Title: RHTO_04656, Serine/threonine protein kinase in Rhodotorula toruloides

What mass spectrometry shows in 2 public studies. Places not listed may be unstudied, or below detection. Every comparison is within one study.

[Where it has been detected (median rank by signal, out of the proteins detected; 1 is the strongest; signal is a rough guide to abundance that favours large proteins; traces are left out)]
• cultured cells  no. 1300 of 3000 (2 studies, 1300 to 1400)

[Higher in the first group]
• Rhodotorula toruloides cells grown on xylose in batch bioreactors | 120 h stationary phase vs 48 h exponential phase | 1.9-fold (n=3)
• Rhodotorula toruloides cells grown on xylose in batch bioreactors | 168 h late stationary phase vs 48 h exponential phase | 2.4-fold (n=3)